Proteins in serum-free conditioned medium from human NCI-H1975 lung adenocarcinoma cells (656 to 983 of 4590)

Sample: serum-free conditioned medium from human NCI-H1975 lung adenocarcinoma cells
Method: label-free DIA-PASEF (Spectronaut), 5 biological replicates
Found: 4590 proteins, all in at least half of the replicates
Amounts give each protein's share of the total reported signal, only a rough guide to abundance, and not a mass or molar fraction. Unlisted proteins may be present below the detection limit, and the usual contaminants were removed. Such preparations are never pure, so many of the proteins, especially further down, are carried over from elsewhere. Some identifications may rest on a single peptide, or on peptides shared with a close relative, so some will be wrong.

SEPTIN2 [Q15019] — 0.025%, annotated in: cytoplasm and cytoskeleton
LAMA5 [O15230] — 0.025%, annotated in: secreted and extracellular space
TRIOBP [Q9H2D6] — 0.025%, annotated in: nucleus and cytoplasm
ATP1B1 [P05026] — 0.025%, annotated in: cell membrane and apical cell membrane
USP5 [P45974] — 0.025%, annotated in: cytoplasm and stress granule
MYADM [Q96S97] — 0.025%, annotated in: membrane
MCM6 [Q14566] — 0.025%, annotated in: nucleus and chromosome
PLAT [P00750] — 0.025%, annotated in: secreted and extracellular space
SORD [Q00796] — 0.025%, annotated in: mitochondrion and cell projection
CCT7 [Q99832] — 0.025%, annotated in: cytoplasm
TAX1BP3 [O14907] — 0.025%, annotated in: cytoplasm and nucleus
LGALS3 [P17931] — 0.024%, annotated in: cytoplasm and nucleus
CNPY2 [Q9Y2B0] — 0.024%, annotated in: endoplasmic reticulum
WDR77 [Q9BQA1] — 0.024%, annotated in: nucleus and cytoplasm
CACYBP [Q9HB71] — 0.024%, annotated in: nucleus and cytoplasm
GSPT1 [P15170] — 0.024%
LIPA [P38571] — 0.024%, annotated in: lysosome
NSFL1C [Q9UNZ2] — 0.024%, annotated in: nucleus and Golgi
PPIF [P30405] — 0.024%, annotated in: mitochondrion
ELOC [Q15369] — 0.024%, annotated in: nucleus
SEPTIN7 [Q16181] — 0.024%, annotated in: cytoplasm and chromosome
TFG [Q92734] — 0.024%, annotated in: endoplasmic reticulum
MBTPS1 [Q14703] — 0.024%, annotated in: endoplasmic reticulum and Golgi
PTMA [P06454] — 0.024%, annotated in: nucleus
SEC14L2 [O76054] — 0.024%, annotated in: cytoplasm and nucleus
C1QBP [Q07021] — 0.024%, annotated in: mitochondrion and nucleus
IMPDH2 [P12268] — 0.024%, annotated in: cytoplasm and nucleus
HNRNPL [P14866] — 0.024%, annotated in: nucleus and nucleoplasm
LIMCH1 [Q9UPQ0] — 0.024%, annotated in: cytoplasm and cytoskeleton
ALDH9A1 [P49189] — 0.024%, annotated in: cytoplasm and cytosol
SRSF3 [P84103] — 0.024%, annotated in: nucleus and cytoplasm
RPL18 [Q07020] — 0.023%, annotated in: cytoplasm and cytosol
RANGAP1 [P46060] — 0.023%, annotated in: cytoplasm and nucleus
EFNA1 [P20827] — 0.023%, annotated in: cell membrane and secreted
LSM8 [O95777] — 0.023%, annotated in: nucleus
YARS1 [P54577] — 0.023%, annotated in: cytoplasm and nucleus
VCAN [P13611] — 0.023%, annotated in: secreted and extracellular space
LYPLA1 [O75608] — 0.023%, annotated in: cytoplasm and cell membrane
DYNC1I2 [Q13409] — 0.023%, annotated in: cytoplasm and cytoskeleton
CD47 [Q08722] — 0.023%, annotated in: cell membrane
IPO7 [O95373] — 0.023%, annotated in: cytoplasm and nucleus
STC1 [P52823] — 0.023%, annotated in: secreted
LTBP1 [Q14766] — 0.023%, annotated in: secreted and extracellular space
ACTR1B [P42025] — 0.023%, annotated in: cytoplasm and cytoskeleton
PROS1 [P07225] — 0.023%, annotated in: secreted
TMPO [P42167] — 0.023%, annotated in: nucleus and cytoplasm
HDGFL2 [Q7Z4V5] — 0.023%, annotated in: nucleus and cytoplasm
GAA [P10253] — 0.023%, annotated in: lysosome
GRB2 [P62993] — 0.023%, annotated in: nucleus and cytoplasm
NIT2 [Q9NQR4] — 0.023%, annotated in: cytoplasm
NARS1 [O43776] — 0.023%, annotated in: cytoplasm
CRYBG1 [Q9Y4K1] — 0.023%
ANG [P03950] — 0.023%, annotated in: secreted and nucleus
RALB [P11234] — 0.023%, annotated in: cell membrane and midbody
PRPF19 [Q9UMS4] — 0.023%, annotated in: nucleus and nucleoplasm
REXO2 [Q9Y3B8] — 0.023%, annotated in: mitochondrion and cytoplasm
RPS15 [P62841] — 0.023%, annotated in: cytoplasm
FCGBP [Q9Y6R7] — 0.023%, annotated in: secreted
ELOB [Q15370] — 0.023%, annotated in: nucleus
FAT2 [Q9NYQ8] — 0.023%, annotated in: cell membrane and cell junction
NTN4 [Q9HB63] — 0.022%, annotated in: secreted and extracellular space
B3GNT7 [Q8NFL0] — 0.022%, annotated in: Golgi
ITGA2 [P17301] — 0.022%, annotated in: membrane
MAD2L1 [Q13257] — 0.022%, annotated in: nucleus and chromosome
IPO4 [Q8TEX9] — 0.022%, annotated in: cytoplasm and nucleus
SGCE [O43556] — 0.022%, annotated in: cell membrane and sarcolemma
GALM [Q96C23] — 0.022%, annotated in: cytoplasm
TPD52L2 [O43399] — 0.022%
RAB1A [P62820] — 0.022%, annotated in: Golgi and endoplasmic reticulum
HDLBP [Q00341] — 0.022%, annotated in: cytoplasm and nucleus
SYT12 [Q8IV01] — 0.022%, annotated in: cytoplasmic vesicle and secretory vesicle
PGM3 [O95394] — 0.022%
PCNP [Q8WW12] — 0.022%, annotated in: nucleus
RPL7A [P62424] — 0.022%, annotated in: cytoplasm
MFGE8 [Q08431] — 0.022%, annotated in: membrane and secreted
MICA [Q29983] — 0.022%, annotated in: cell membrane and cytoplasm
PTBP1 [P26599] — 0.022%, annotated in: nucleus
SERPINE2 [P07093] — 0.022%, annotated in: secreted and extracellular space
PUF60 [Q9UHX1] — 0.022%, annotated in: nucleus
B4GAT1 [O43505] — 0.022%, annotated in: Golgi
POTEF [A5A3E0] — 0.022%, annotated in: cytoplasm and cell cortex
B3GNT3 [Q9Y2A9] — 0.022%, annotated in: Golgi
EIF1B/EIF1 [O60739] — 0.021%
FKBP1A [P62942] — 0.021%, annotated in: cytoplasm and cytosol
CD59 [P13987] — 0.021%, annotated in: cell membrane and secreted
PYGB [P11216] — 0.021%
NIF3L1 [Q9GZT8] — 0.021%, annotated in: cytoplasm and nucleus
MCAM [P43121] — 0.021%, annotated in: membrane
WARS1 [P23381] — 0.021%, annotated in: cytoplasm
RPL5 [P46777] — 0.021%, annotated in: cytoplasm and nucleus
CSF1R [P07333] — 0.021%, annotated in: cell membrane
S100A10 [P60903] — 0.021%
PSMD6 [Q15008] — 0.021%
LYPD3 [O95274] — 0.021%, annotated in: cell membrane
SNRNP70 [P08621] — 0.021%, annotated in: nucleus and nucleoplasm
PSMD12 [O00232] — 0.021%
SPINT2 [O43291] — 0.021%, annotated in: cell membrane and cytoplasm
ATP5F1B [P06576] — 0.021%, annotated in: mitochondrion
CTSS [P25774] — 0.021%, annotated in: lysosome and secreted
PCMT1 [P22061] — 0.021%, annotated in: cytoplasm and cytosol
PARP1 [P09874] — 0.021%, annotated in: chromosome and nucleus
KLK6 [Q92876] — 0.021%, annotated in: secreted and nucleus
AARS1 [P49588] — 0.021%, annotated in: cytoplasm and nucleus
STRAP [Q9Y3F4] — 0.021%, annotated in: cytoplasm and nucleus
RPL13 [P26373] — 0.021%, annotated in: cytoplasm
NUCKS1 [Q9H1E3] — 0.021%, annotated in: nucleus and chromosome
RPS23 [P62266] — 0.021%, annotated in: cytoplasm and cytosol
CRIP1 [P50238] — 0.021%
H2BC11/H2BC17/H2BC3/… [P06899] — 0.021%, annotated in: nucleus and chromosome
SKP1 [P63208] — 0.021%
CYRIB [Q9NUQ9] — 0.021%, annotated in: membrane and mitochondrion
SRM [P19623] — 0.021%
OAT [P04181] — 0.02%, annotated in: mitochondrion
TGFB2 [P61812] — 0.02%, annotated in: secreted and extracellular space
DLD [P09622] — 0.02%, annotated in: mitochondrion and nucleus
BTD [P43251] — 0.02%, annotated in: secreted and extracellular space
RBBP4 [Q09028] — 0.02%, annotated in: nucleus and chromosome
ECH1 [Q13011] — 0.02%, annotated in: mitochondrion and peroxisome
BROX [Q5VW32] — 0.02%, annotated in: nucleus
TUBB3 [Q13509] — 0.02%, annotated in: cytoplasm and cytoskeleton
HSP90AB2P [Q58FF8] — 0.02%, annotated in: cytoplasm
ETF1 [P62495] — 0.02%, annotated in: cytoplasm
PYM1 [Q9BRP8] — 0.02%, annotated in: cytoplasm and nucleus
ERP44 [Q9BS26] — 0.02%, annotated in: endoplasmic reticulum
RPL13A [P40429] — 0.02%, annotated in: cytoplasm
TXNRD1 [Q16881] — 0.02%, annotated in: cytoplasm and nucleus
RPL17 [P18621] — 0.02%, annotated in: cytoplasm
PLA2G15 [Q8NCC3] — 0.02%, annotated in: lysosome and secreted
RPS26 [P62854] — 0.02%, annotated in: cytoplasm and cytosol
PEPD [P12955] — 0.02%
TUBA1C [Q9BQE3] — 0.02%, annotated in: cytoplasm and cytoskeleton
PTPA [Q15257] — 0.02%, annotated in: cytoplasm and nucleus
COX16 [Q9P0S2] — 0.02%, annotated in: mitochondrion
TXNL1 [O43396] — 0.02%, annotated in: cytoplasm and nucleus
MAN1A1 [P33908] — 0.02%, annotated in: Golgi
EIF3A [Q14152] — 0.02%, annotated in: cytoplasm
FSTL3 [O95633] — 0.02%, annotated in: secreted and nucleus
MMP11 [P24347] — 0.02%, annotated in: secreted and extracellular space
GALNT6 [Q8NCL4] — 0.02%, annotated in: Golgi
CLDN4 [O14493] — 0.02%, annotated in: cell junction and tight junction
PFDN5 [Q99471] — 0.02%, annotated in: nucleus and cytoplasm
PGM2L1 [Q6PCE3] — 0.02%, annotated in: cytoplasm and cytosol
RIDA [P52758] — 0.02%, annotated in: cytoplasm and nucleus
PODXL2 [Q9NZ53] — 0.02%, annotated in: membrane
RTN4 [Q9NQC3] — 0.02%, annotated in: endoplasmic reticulum and cell membrane
FH [P07954] — 0.02%, annotated in: mitochondrion and cytoplasm
H1-2 [P16403] — 0.02%, annotated in: nucleus and chromosome
CSRP1 [P21291] — 0.02%, annotated in: nucleus
GDF15 [Q99988] — 0.019%, annotated in: secreted
CPNE3 [O75131] — 0.019%, annotated in: nucleus and cytoplasm
ITGA3 [P26006] — 0.019%, annotated in: cell membrane and cell projection
UCHL1 [P09936] — 0.019%, annotated in: cytoplasm and endoplasmic reticulum
PCBP2 [Q15366] — 0.019%, annotated in: nucleus and cytoplasm
CCS [O14618] — 0.019%, annotated in: cytoplasm
DBNL [Q9UJU6] — 0.019%, annotated in: cytoplasm and cytoskeleton
CRABP2 [P29373] — 0.019%, annotated in: cytoplasm and endoplasmic reticulum
HLA-B [P01889] — 0.019%, annotated in: cell membrane and endoplasmic reticulum
PFN2 [P35080] — 0.019%, annotated in: cytoplasm and cytoskeleton
OTUB1 [Q96FW1] — 0.019%, annotated in: cytoplasm
PFDN2 [Q9UHV9] — 0.019%, annotated in: nucleus and cytoplasm
ATF6B [Q99941] — 0.019%, annotated in: endoplasmic reticulum and nucleus
RPL31 [P62899] — 0.019%, annotated in: cytoplasm
ATP5F1D [P30049] — 0.019%, annotated in: mitochondrion
IGF2R [P11717] — 0.019%, annotated in: Golgi and endosome membrane
ZNRD2 [O60232] — 0.019%, annotated in: cytoplasm
CR1L [Q2VPA4] — 0.019%, annotated in: cytoplasm and membrane
MCM2 [P49736] — 0.019%, annotated in: nucleus and chromosome
ERO1A [Q96HE7] — 0.019%, annotated in: endoplasmic reticulum and Golgi
ATP6V1A [P38606] — 0.019%, annotated in: cytoplasm and cytosol
MCTS1 [Q9ULC4] — 0.019%, annotated in: cytoplasm
VARS1 [P26640] — 0.019%
H2AZ1/H2AZ2 [P0C0S5] — 0.019%, annotated in: nucleus and chromosome
ABCE1 [P61221] — 0.019%, annotated in: cytoplasm and mitochondrion
FTH1 [P02794] — 0.019%, annotated in: cytoplasm and lysosome
HK1 [P19367] — 0.019%, annotated in: mitochondrion and cytoplasm
HYOU1 [Q9Y4L1] — 0.019%, annotated in: endoplasmic reticulum
THOP1 [P52888] — 0.019%, annotated in: cytoplasm
RNASET2 [O00584] — 0.019%, annotated in: secreted and lysosome
DNAJC9 [Q8WXX5] — 0.019%, annotated in: nucleus and cytoplasm
RPS18 [P62269] — 0.019%, annotated in: cytoplasm
RPS20 [P60866] — 0.019%, annotated in: cytoplasm
VPS26A [O75436] — 0.018%, annotated in: cytoplasm and endosome membrane
GSN [P06396] — 0.018%, annotated in: cytoplasm and cytoskeleton
RAB18 [Q9NP72] — 0.018%, annotated in: endoplasmic reticulum and Golgi
IL1RAPL1 [Q9NZN1] — 0.018%, annotated in: cell membrane and cytoplasm
TUBB2A [Q13885] — 0.018%, annotated in: cytoplasm and cytoskeleton
SH3KBP1 [Q96B97] — 0.018%, annotated in: cytoplasm and cytoskeleton
MB [P02144] — 0.018%, annotated in: cytoplasm and sarcoplasm
ADSS2 [P30520] — 0.018%, annotated in: cytoplasm and mitochondrion
VPS35 [Q96QK1] — 0.018%, annotated in: cytoplasm and membrane
AGA [P20933] — 0.018%, annotated in: lysosome
SSB [P05455] — 0.018%, annotated in: nucleus
RPL26 [P61254] — 0.018%, annotated in: cytoplasm
MAP2K2 [P36507] — 0.018%, annotated in: cytoplasm and membrane
ILF3 [Q12906] — 0.018%, annotated in: nucleus and nucleolus
ACAT2 [Q9BWD1] — 0.018%, annotated in: cytoplasm and cytosol
NRP2 [O60462] — 0.018%, annotated in: membrane and secreted
COPZ1 [P61923] — 0.018%, annotated in: cytoplasm and Golgi
RPS19 [P39019] — 0.018%, annotated in: cytoplasm and nucleus
NANS [Q9NR45] — 0.018%
CDK1 [P06493] — 0.018%, annotated in: nucleus and cytoplasm
PPP3CA [Q08209] — 0.018%, annotated in: cytoplasm and cell membrane
C4A [P0C0L4] — 0.018%, annotated in: secreted and synapse
CIAPIN1 [Q6FI81] — 0.018%, annotated in: cytoplasm and nucleus
PRDX3 [P30048] — 0.018%, annotated in: mitochondrion and cytoplasm
RPS7 [P62081] — 0.018%, annotated in: cytoplasm and cytoskeleton
EIF3I [Q13347] — 0.018%, annotated in: cytoplasm
TUBA4A [P68366] — 0.018%, annotated in: cytoplasm and cytoskeleton
CHCHD2 [Q9Y6H1] — 0.018%, annotated in: nucleus and mitochondrion
AP2B1 [P63010] — 0.018%, annotated in: cell membrane and membrane
SEMA3B [Q13214] — 0.018%, annotated in: secreted and endoplasmic reticulum
CARS1 [P49589] — 0.018%, annotated in: cytoplasm
ESD [P10768] — 0.018%, annotated in: cytoplasm and cytoplasmic vesicle
ASS1 [P00966] — 0.018%, annotated in: cytoplasm and cytosol
RPL14 [P50914] — 0.018%, annotated in: cytoplasm
PSMD11 [O00231] — 0.018%, annotated in: nucleus and cytoplasm
RPL30 [P62888] — 0.018%, annotated in: cytoplasm
AKR1C2 [P52895] — 0.018%, annotated in: cytoplasm and cytosol
LTBP3 [Q9NS15] — 0.018%, annotated in: secreted and extracellular space
DARS1 [P14868] — 0.018%, annotated in: cytoplasm and cytosol
PCSK1N [Q9UHG2] — 0.018%, annotated in: secreted and Golgi
XPNPEP1 [Q9NQW7] — 0.017%, annotated in: cytoplasm and cytosol
PCBD1 [P61457] — 0.017%, annotated in: cytoplasm and nucleus
CCN2 [P29279] — 0.017%, annotated in: secreted and extracellular space
NAP1L1 [P55209] — 0.017%, annotated in: nucleus and melanosome
SGSH [P51688] — 0.017%, annotated in: lysosome
CAPN2 [P17655] — 0.017%, annotated in: cytoplasm and cell membrane
AP1B1 [Q10567] — 0.017%, annotated in: Golgi and cytoplasmic vesicle
PNPO [Q9NVS9] — 0.017%
ATOX1 [O00244] — 0.017%
SNRPD3 [P62318] — 0.017%, annotated in: cytoplasm and cytosol
PSPH [P78330] — 0.017%, annotated in: cytoplasm and cytosol
QTRT1 [Q9BXR0] — 0.017%, annotated in: cytoplasm and mitochondrion
MINPP1 [Q9UNW1] — 0.017%, annotated in: endoplasmic reticulum and secreted
TWF1 [Q12792] — 0.017%, annotated in: cytoplasm and cytoskeleton
BZW1 [Q7L1Q6] — 0.017%
ASNS [P08243] — 0.017%
MMP14 [P50281] — 0.017%, annotated in: cell membrane and melanosome
SUMO1 [P63165] — 0.017%, annotated in: nucleus and cytoplasm
TSTD1 [Q8NFU3] — 0.017%, annotated in: cytoplasm and perinuclear region
TXNDC5 [Q8NBS9] — 0.017%, annotated in: endoplasmic reticulum
ATXN10 [Q9UBB4] — 0.017%, annotated in: cytoplasm and perinuclear region
RPS27 [P42677] — 0.017%, annotated in: cytoplasm and nucleus
NEU1 [Q99519] — 0.017%, annotated in: lysosome and cell membrane
BPNT1 [O95861] — 0.017%
SPAG9 [O60271] — 0.017%, annotated in: cytoplasm and perinuclear region
CBR3 [O75828] — 0.017%, annotated in: cytoplasm
BUB3 [O43684] — 0.017%, annotated in: nucleus and chromosome
AIMP2 [Q13155] — 0.017%, annotated in: cytoplasm and cytosol
CCT6A [P40227] — 0.017%, annotated in: cytoplasm
AHNAK2 [Q8IVF2] — 0.017%, annotated in: nucleus
PFAS [O15067] — 0.017%, annotated in: cytoplasm
CRIP2 [P52943] — 0.017%
SEMA3A [Q14563] — 0.017%, annotated in: secreted
TTC1 [Q99614] — 0.017%
YKT6 [O15498] — 0.017%, annotated in: cytoplasm and cytosol
OGA [O60502] — 0.017%, annotated in: nucleus and cytoplasm
ACTL6A [O96019] — 0.017%, annotated in: nucleus
CCN3 [P48745] — 0.017%, annotated in: secreted and cytoplasm
COL5A1 [P20908] — 0.016%, annotated in: secreted and extracellular space
UBE2S [Q16763] — 0.016%
AK1 [P00568] — 0.016%, annotated in: cytoplasm
IL11 [P20809] — 0.016%, annotated in: secreted
ACTA2/ACTG2 [P62736] — 0.016%, annotated in: cytoplasm and cytoskeleton
ARPC1A [Q92747] — 0.016%, annotated in: cytoplasm and cytoskeleton
PRMT5 [O14744] — 0.016%, annotated in: cytoplasm and nucleus
BAZ1A [Q9NRL2] — 0.016%, annotated in: nucleus
BCAM [P50895] — 0.016%, annotated in: cell membrane
HABP2 [Q14520] — 0.016%, annotated in: secreted
CRIM1 [Q9NZV1] — 0.016%, annotated in: secreted and cell membrane
SIAE [Q9HAT2] — 0.016%, annotated in: lysosome and cytoplasm
G3BP1 [Q13283] — 0.016%, annotated in: cytoplasm and cytosol
KCT2 [Q8NC54] — 0.016%, annotated in: membrane
HMBS [P08397] — 0.016%, annotated in: cytoplasm and cytosol
PSMF1 [Q92530] — 0.016%, annotated in: cytoplasm and endoplasmic reticulum
UGDH [O60701] — 0.016%
CLSTN3 [Q9BQT9] — 0.016%, annotated in: postsynaptic cell membrane and endoplasmic reticulum
SNRPE [P62304] — 0.016%, annotated in: cytoplasm and cytosol
HMGB1 [P09429] — 0.016%, annotated in: nucleus and chromosome
ADSL [P30566] — 0.016%
ATP1B3 [P54709] — 0.016%, annotated in: apical cell membrane and basolateral cell membrane
PSMC2 [P35998] — 0.016%, annotated in: cytoplasm
CAV1 [Q03135] — 0.016%, annotated in: Golgi and cell membrane
MIX23 [Q4VC31] — 0.016%
THBS3 [P49746] — 0.016%
AHCYL2 [Q96HN2] — 0.016%, annotated in: cytoplasm and microsome
LARP1 [Q6PKG0] — 0.016%, annotated in: cytoplasm and cytoplasmic granule
CAPNS1 [P04632] — 0.016%, annotated in: cytoplasm and cell membrane
MYCBP [Q99417] — 0.016%, annotated in: cytoplasm and nucleus
ESYT1 [Q9BSJ8] — 0.016%, annotated in: endoplasmic reticulum and cell membrane
ABHD14B [Q96IU4] — 0.016%, annotated in: cytoplasm and nucleus
KIAA0319L [Q8IZA0] — 0.016%, annotated in: cytoplasmic granule membrane and Golgi
GALNT7 [Q86SF2] — 0.016%, annotated in: Golgi
TOR1B [O14657] — 0.016%, annotated in: endoplasmic reticulum and nucleus
CALD1 [Q05682] — 0.016%, annotated in: cytoplasm and cytoskeleton
EIF2A [Q9BY44] — 0.015%
HDAC2 [Q92769] — 0.015%, annotated in: nucleus and cytoplasm
H3-7 [Q5TEC6] — 0.015%, annotated in: nucleus and chromosome
TBCB [Q99426] — 0.015%, annotated in: cytoplasm and cytoskeleton
SNRPA1 [P09661] — 0.015%, annotated in: nucleus
SLC39A10 [Q9ULF5] — 0.015%, annotated in: cell membrane and apical cell membrane
BLVRB [P30043] — 0.015%, annotated in: cytoplasm
EIF4G1 [Q04637] — 0.015%, annotated in: cytoplasm and nucleus
GMPS [P49915] — 0.015%, annotated in: cytoplasm and cytosol
KPNA2 [P52292] — 0.015%, annotated in: cytoplasm and nucleus
GNAS [P63092] — 0.015%, annotated in: cell membrane
DBN1 [Q16643] — 0.015%, annotated in: cytoplasm and cell projection
CAD [P27708] — 0.015%, annotated in: cytoplasm and nucleus
EIF4E [P06730] — 0.015%, annotated in: cytoplasm and p-body
PCBP1 [Q15365] — 0.015%, annotated in: nucleus and cytoplasm
CHORDC1 [Q9UHD1] — 0.015%
HSPA9 [P38646] — 0.015%, annotated in: mitochondrion and nucleus
MYG1 [Q9HB07] — 0.015%, annotated in: nucleus and nucleoplasm
CLPP [Q16740] — 0.015%, annotated in: mitochondrion
SEPTIN11 [Q9NVA2] — 0.015%, annotated in: cytoplasm and cytoskeleton
MYDGF [Q969H8] — 0.015%, annotated in: secreted and endoplasmic reticulum
PPP1R14B [Q96C90] — 0.015%, annotated in: cytoplasm
SIPA1L1 [O43166] — 0.015%, annotated in: cytoplasm and cytoskeleton
AKR1B10 [O60218] — 0.015%, annotated in: lysosome and secreted
PUDP [Q08623] — 0.015%
GALNT10 [Q86SR1] — 0.015%, annotated in: Golgi
TP53I3 [Q53FA7] — 0.015%
AFAP1 [Q8N556] — 0.015%, annotated in: cytoplasm and cytoskeleton
GFUS [Q13630] — 0.015%
LTBP2 [Q14767] — 0.015%, annotated in: secreted and extracellular space
ZFYVE19 [Q96K21] — 0.015%, annotated in: cytoplasm and cytoskeleton
PDGFA [P04085] — 0.015%, annotated in: secreted
AKR1B15 [C9JRZ8] — 0.015%, annotated in: mitochondrion and cytoplasm